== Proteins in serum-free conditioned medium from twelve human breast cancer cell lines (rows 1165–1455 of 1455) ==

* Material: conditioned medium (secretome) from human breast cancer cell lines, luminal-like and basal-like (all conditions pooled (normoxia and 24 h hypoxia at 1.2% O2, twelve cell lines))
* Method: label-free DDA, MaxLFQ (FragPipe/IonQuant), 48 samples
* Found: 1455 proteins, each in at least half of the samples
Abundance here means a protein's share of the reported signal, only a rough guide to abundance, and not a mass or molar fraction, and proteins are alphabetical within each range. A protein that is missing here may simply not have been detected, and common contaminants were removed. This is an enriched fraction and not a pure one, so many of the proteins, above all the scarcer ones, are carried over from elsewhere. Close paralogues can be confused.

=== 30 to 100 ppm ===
gene,protein name
ABI1,Abl interactor 1
ACOT2,"Acyl-coenzyme A thioesterase 2, mitochondrial"
ADAR,Double-stranded RNA-specific adenosine deaminase
ADGRG1,Adhesion G-protein coupled receptor G1
ADGRG6,Adhesion G-protein coupled receptor G6
AHCYL1,S-adenosylhomocysteine hydrolase-like protein 1
AIMP2,Aminoacyl tRNA synthase complex-interacting multifunctional protein 2
AKR7A2,Aflatoxin B1 aldehyde reductase member 2
ALAD,Delta-aminolevulinic acid dehydratase
ALDH16A1,Aldehyde dehydrogenase family 16 member A1
ANK3,Ankyrin-3
ANLN,Anillin
ANXA6,Annexin A6
APIP,Methylthioribulose-1-phosphate dehydratase
ARFIP1,Arfaptin-1
ARRB1,Beta-arrestin-1
ATP5F1A,"ATP synthase F(1) complex subunit alpha, mitochondrial"
ATP6V1B2,"V-type proton ATPase subunit B, brain isoform"
BAIAP2,BAR/IMD domain-containing adapter protein 2
BCAT2,"Branched-chain-amino-acid aminotransferase, mitochondrial"
BID,BH3-interacting domain death agonist
BMP1,Bone morphogenetic protein 1
BRK1,Protein BRICK1
CAB39,Calcium-binding protein 39
CAP2,Adenylyl cyclase-associated protein 2
CAPNS1,Calpain small subunit 1
CARHSP1,Calcium-regulated heat-stable protein 1
CBR3,Carbonyl reductase [NADPH] 3
CCAR1,Cell division cycle and apoptosis regulator protein 1
CCS,Copper chaperone for superoxide dismutase
CDCP1,CUB domain-containing protein 1
CHCHD2,Coiled-coil-helix-coiled-coil-helix domain-containing protein 2
CHID1,Chitinase domain-containing protein 1
CKAP5,Cytoskeleton-associated protein 5
CLIP1,CAP-Gly domain-containing linker protein 1
CLN5,Bis(monoacylglycero)phosphate synthase CLN5
CNPY3,Protein canopy homolog 3
COA4,"Cytochrome c oxidase assembly factor 4 homolog, mitochondrial"
COA6,Cytochrome c oxidase assembly factor 6 homolog
COPS3,COP9 signalosome complex subunit 3
COPS5,COP9 signalosome complex subunit 5
COX5B,"Cytochrome c oxidase subunit 5B, mitochondrial"
CPOX,"Oxygen-dependent coproporphyrinogen-III oxidase, mitochondrial"
CPSF3,Cleavage and polyadenylation specificity factor subunit 3
CPSF7,Cleavage and polyadenylation specificity factor subunit 7
CRYZ,Quinone oxidoreductase
CSDE1,Cold shock domain-containing protein E1
CSNK2A1,Casein kinase II subunit alpha
CTBP1,C-terminal-binding protein 1
CTNNBL1,Beta-catenin-like protein 1
CTPS1,CTP synthase 1
CTSF,Cathepsin F
CUL2,Cullin-2
CUL3,Cullin-3
CUL4B,Cullin-4B
CUTC,Copper homeostasis protein cutC homolog
DCUN1D1,DCN1-like protein 1
DDRGK1,DDRGK domain-containing protein 1
DDX42,ATP-dependent RNA helicase DDX42
DDX46,Probable ATP-dependent RNA helicase DDX46
DFFA,DNA fragmentation factor subunit alpha
DIABLO,Diablo IAP-binding mitochondrial protein
DKC1,H/ACA ribonucleoprotein complex subunit DKC1
DNM1L,Dynamin-1-like protein
DR1,Protein Dr1
EFNB1,Ephrin-B1
EGFR,Epidermal growth factor receptor
EIF2B1,Translation initiation factor eIF2B subunit alpha
EIF4G2,Eukaryotic translation initiation factor 4 gamma 2
ELOB,Elongin-B
EML4,Echinoderm microtubule-associated protein-like 4
EPHB3,Ephrin type-B receptor 3
EPHB4,Ephrin type-B receptor 4
EPN1,Epsin-1
EPS15L1,Epidermal growth factor receptor substrate 15-like 1
EPS8L2,Epidermal growth factor receptor kinase substrate 8-like protein 2
ESYT1,Extended synaptotagmin-1
EXOSC7,Exosome complex component RRP42
FAM50A,Protein FAM50A
FARSA,Phenylalanine--tRNA ligase alpha subunit
FARSB,Phenylalanine--tRNA ligase beta subunit
FLII,Protein flightless-1 homolog
FUBP3,Far upstream element-binding protein 3
GALNT10,Polypeptide N-acetylgalactosaminyltransferase 10
GAS6,Growth arrest-specific protein 6
GATD3B,"Putative glutamine amidotransferase-like class 1 domain-containing protein 3B, mitochondrial"
GCLC,Glutamate--cysteine ligase catalytic subunit
GIPC1,PDZ domain-containing protein GIPC1
GLUL,Glutamine synthetase
GMDS,"GDP-mannose 4,6 dehydratase"
GNAI3,Guanine nucleotide-binding protein G(i) subunit alpha-3
GNPNAT1,Glucosamine 6-phosphate N-acetyltransferase
GOLGA4,Golgin subfamily A member 4
GOLGB1,Golgin subfamily B member 1
GON7,EKC/KEOPS complex subunit GON7
GORASP2,Golgi reassembly-stacking protein 2
GTF2I,General transcription factor II-I
HEBP1,Heme-binding protein 1
HEXIM1,Protein HEXIM1
HIBADH,"3-hydroxyisobutyrate dehydrogenase, mitochondrial"
HIP1R,Huntingtin-interacting protein 1-related protein
HSPA4L,Heat shock 70 kDa protein 4L
HSPBP1,Hsp70-binding protein 1
HYPK,Huntingtin-interacting protein K
IAH1,Isoamyl acetate-hydrolyzing esterase 1 homolog
IDE,Insulin-degrading enzyme
IPO9,Importin-9
ITGAV,Integrin alpha-V
KDM1A,Lysine-specific histone demethylase 1A
KIF23,Kinesin-like protein KIF23
KPNA4,Importin subunit alpha-3
KPNA6,Importin subunit alpha-7
KYAT3,Kynurenine--oxoglutarate transaminase 3
L1CAM,Neural cell adhesion molecule L1
LAD1,Ladinin-1
LAMB2,Laminin subunit beta-2
LANCL1,Glutathione S-transferase LANCL1
LARS1,"Leucine--tRNA ligase, cytoplasmic"
LTBP3,Latent-transforming growth factor beta-binding protein 3
LZIC,Protein LZIC
MACF1,"Microtubule-actin cross-linking factor 1, isoforms 1/2/3/4/5"
MAP2K2,Dual specificity mitogen-activated protein kinase kinase 2
MARCKSL1,MARCKS-related protein
MCM5,DNA replication licensing factor MCM5
MDC1,Mediator of DNA damage checkpoint protein 1
MET,Hepatocyte growth factor receptor
METAP1,Methionine aminopeptidase 1
METAP2,Methionine aminopeptidase 2
MFGE8,Lactadherin
MGAT1,"Alpha-1,3-mannosyl-glycoprotein 2-beta-N-acetylglucosaminyltransferase"
MIX23,Protein MIX23
MPI,Mannose-6-phosphate isomerase
MRE11,Double-strand break repair protein MRE11
MSH2,DNA mismatch repair protein Msh2
MT2A,Metallothionein-2
MTA2,Metastasis-associated protein MTA2
MTREX,Exosome RNA helicase MTR4
MVD,Diphosphomevalonate decarboxylase
NAA10,N-alpha-acetyltransferase 10
NAA15,"N-alpha-acetyltransferase 15, NatA auxiliary subunit"
NAA25,"N-alpha-acetyltransferase 25, NatB auxiliary subunit"
NAE1,NEDD8-activating enzyme E1 regulatory subunit
NAGA,Alpha-N-acetylgalactosaminidase
NAGLU,Alpha-N-acetylglucosaminidase
NCBP1,Nuclear cap-binding protein subunit 1
NCKAP1,Nck-associated protein 1
NDRG1,Protein NDRG1
NELFE,Negative elongation factor E
NHP2,H/ACA ribonucleoprotein complex subunit 2
NMT1,Glycylpeptide N-tetradecanoyltransferase 1
NOL3,Nucleolar protein 3
NOP56,Nucleolar protein 56
NPLOC4,Nuclear protein localization protein 4 homolog
NPNT,Nephronectin
NRBP1,Nuclear receptor-binding protein
NSF,Vesicle-fusing ATPase
NSUN2,RNA cytosine C(5)-methyltransferase NSUN2
NT5C2,Cytosolic purine 5'-nucleotidase
OGA,Protein O-GlcNAcase
OGFR,Opioid growth factor receptor
OSBP,Oxysterol-binding protein 1
PCSK1N,ProSAAS
PDCD10,Programmed cell death protein 10
PDCD6,Programmed cell death protein 6
PEA15,Astrocytic phosphoprotein PEA-15
PFDN4,Prefoldin subunit 4
PFKL,"ATP-dependent 6-phosphofructokinase, liver type"
PFN2,Profilin-2
PIR,Pirin
PLA2G15,Lysosomal phospholipase A and acyltransferase
PLCB3,"1-phosphatidylinositol 4,5-bisphosphate phosphodiesterase beta-3"
PLPBP,Pyridoxal phosphate homeostasis protein
POFUT1,GDP-fucose protein O-fucosyltransferase 1
POLR2H,"DNA-directed RNA polymerases I, II, and III subunit RPABC3"
PPAT,Amidophosphoribosyltransferase
PPIE,Peptidyl-prolyl cis-trans isomerase E
PPME1,Protein phosphatase methylesterase 1
PPP1R2,Protein phosphatase inhibitor 2
PPP2R2A,Serine/threonine-protein phosphatase 2A 55 kDa regulatory subunit B alpha isoform
PPP2R5D,Serine/threonine-protein phosphatase 2A 56 kDa regulatory subunit delta isoform
PPP4C,Serine/threonine-protein phosphatase 4 catalytic subunit
PPP4R3A,Serine/threonine-protein phosphatase 4 regulatory subunit 3A
PPP6R3,Serine/threonine-protein phosphatase 6 regulatory subunit 3
PQBP1,Polyglutamine-binding protein 1
PRKACA,cAMP-dependent protein kinase catalytic subunit alpha
PRMT5,Protein arginine N-methyltransferase 5
PRPF4,U4/U6 small nuclear ribonucleoprotein Prp4
PRPF40A,Pre-mRNA-processing factor 40 homolog A
PRRC2A,Protein PRRC2A
PRRC2C,Protein PRRC2C
PSMD8,26S proteasome non-ATPase regulatory subunit 8
PSME3IP1,PSME3-interacting protein
PSMG1,Proteasome assembly chaperone 1
PTMS,Parathymosin
PTPRS,Receptor-type tyrosine-protein phosphatase S
PURA,Transcriptional activator protein Pur-alpha
PWP1,Periodic tryptophan protein 1 homolog
RAB11FIP1,Rab11 family-interacting protein 1
RAD21,Double-strand-break repair protein rad21 homolog
RAE1,mRNA export factor RAE1
RBBP9,Serine hydrolase RBBP9
RBM12,RNA-binding protein 12
RBM25,RNA-binding protein 25
RBX1,E3 ubiquitin-protein ligase RBX1
RCC1,Regulator of chromosome condensation
RECQL,ATP-dependent DNA helicase Q1
REXO2,"Oligoribonuclease, mitochondrial"
RING1,E3 ubiquitin-protein ligase RING1
RMDN1,Regulator of microtubule dynamics protein 1
RNPS1,RNA-binding protein with serine-rich domain 1
ROBO1,Roundabout homolog 1
ROCK2,Rho-associated protein kinase 2
RPA1,Replication protein A 70 kDa DNA-binding subunit
RPA2,Replication protein A 32 kDa subunit
RPL17,Large ribosomal subunit protein uL22
RPL23,Large ribosomal subunit protein uL14
RPL3,Large ribosomal subunit protein uL3
RPL36,Large ribosomal subunit protein eL36
RPL9,Large ribosomal subunit protein uL6
RPS13,Small ribosomal subunit protein uS15
RPS15A,Small ribosomal subunit protein uS8
RPS24,Small ribosomal subunit protein eS24
RRM1,Ribonucleoside-diphosphate reductase large subunit
RSF1,Remodeling and spacing factor 1
RSU1,Ras suppressor protein 1
RTRAF,"RNA transcription, translation and transport factor protein"
SAFB2,Scaffold attachment factor B2
SART3,"Spliceosome associated factor 3, U4/U6 recycling protein"
SCRIB,Protein scribble homolog
SDC4,Syndecan-4
SEC22B,Vesicle-trafficking protein SEC22b
SEC23A,Protein transport protein Sec23A
SEC24C,Protein transport protein Sec24C
SEC31A,Protein transport protein Sec31A
SEMA3F,Semaphorin-3F
SF1,Splicing factor 1
SH3BGRL,Adapter SH3BGRL
SH3GL1,Endophilin-A2
SHMT2,"Serine hydroxymethyltransferase, mitochondrial"
SHTN1,Shootin-1
SKIC8,Superkiller complex protein 8
SLTM,SAFB-like transcription modulator
SMARCA5,SWI/SNF-related matrix-associated actin-dependent regulator of chromatin subfamily A member 5
SMC1A,Structural maintenance of chromosomes protein 1A
SMU1,WD40 repeat-containing protein SMU1
SNX1,Sorting nexin-1
SNX5,Sorting nexin-5
SNX6,Sorting nexin-6
SPAG9,C-Jun-amino-terminal kinase-interacting protein 4
SPTBN2,"Spectrin beta chain, non-erythrocytic 2"
SRRM1,Serine/arginine repetitive matrix protein 1
STAT1,Signal transducer and activator of transcription 1-alpha/beta
STAT3,Signal transducer and activator of transcription 3
STX7,Syntaxin-7
SUPT5H,Transcription elongation factor SPT5
SUPT6H,Transcription elongation factor SPT6
TIMM13,Mitochondrial import inner membrane translocase subunit Tim13
TKFC,Triokinase/FMN cyclase
TOLLIP,Toll-interacting protein
TOR1AIP1,Torsin-1A-interacting protein 1
TOR1B,Torsin-1B
TP53BP1,TP53-binding protein 1
TPX2,Targeting protein for Xklp2
TRA2B,Transformer-2 protein homolog beta
TRAP1,"Heat shock protein 75 kDa, mitochondrial"
TRIM25,E3 ubiquitin/ISG15 ligase TRIM25
TRIR,Telomerase RNA component interacting RNase
TTLL12,Tubulin--tyrosine ligase-like protein 12
U2SURP,U2 snRNP-associated SURP motif-containing protein
UBFD1,Ubiquitin domain-containing protein UBFD1
UBL4A,Ubiquitin-like protein 4A
UCHL5,Ubiquitin carboxyl-terminal hydrolase isozyme L5
UGGT1,UDP-glucose:glycoprotein glucosyltransferase 1
USP10,Ubiquitin carboxyl-terminal hydrolase 10
WASF2,Actin-binding protein WASF2
WASHC2A,WASH complex subunit 2A
WDR12,Ribosome biogenesis protein WDR12
WDR26,WD repeat-containing protein 26
WDR77,Methylosome protein WDR77
XPOT,Exportin-T
YAP1,Transcriptional coactivator YAP1
YKT6,Synaptobrevin homolog YKT6

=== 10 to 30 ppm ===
symbol,protein
GMPPB,Mannose-1-phosphate guanylyltransferase catalytic subunit beta
MYO6,Unconventional myosin-VI
NOTCH2,Neurogenic locus notch homolog protein 2
PLRG1,Pleiotropic regulator 1
TOMM70,Mitochondrial import receptor subunit TOM70
UBE2O,(E3-independent) E2 ubiquitin-conjugating enzyme
UBR4,E3 ubiquitin-protein ligase UBR4
WDHD1,WD repeat and HMG-box DNA-binding protein 1
ZFR,Zinc finger RNA-binding protein